## PF3D7_1401400 (Early transcribed membrane protein 14.1), Plasmodium falciparum

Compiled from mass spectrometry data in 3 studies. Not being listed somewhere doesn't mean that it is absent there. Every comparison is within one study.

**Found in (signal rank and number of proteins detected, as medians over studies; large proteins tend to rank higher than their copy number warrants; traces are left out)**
  asexual blood stage (Plasmodium falciparum with Homo sapiens): #220 of 5900 (1 study)
  gametocytes: #470 of 4300 (1 study)
  cultured cells: #1600 of 4100 (1 study)

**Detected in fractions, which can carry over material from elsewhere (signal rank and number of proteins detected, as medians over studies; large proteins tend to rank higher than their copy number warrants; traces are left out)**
  gametocytes, 45-60% sucrose fraction: #400 of 1700 (1 study)

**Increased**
  DPL deletion vs wild type, day 6 [Plasmodium falciparum IGP2 gametocytes in cultured human red blood cells]: 2.7× (n=4)
  DPL deletion vs wild type, day 9 [Plasmodium falciparum IGP2 gametocytes in cultured human red blood cells]: 2.8× (n=4)
  DPL deletion vs wild type, day 12 [Plasmodium falciparum IGP2 gametocytes in cultured human red blood cells]: 2.5× (n=4)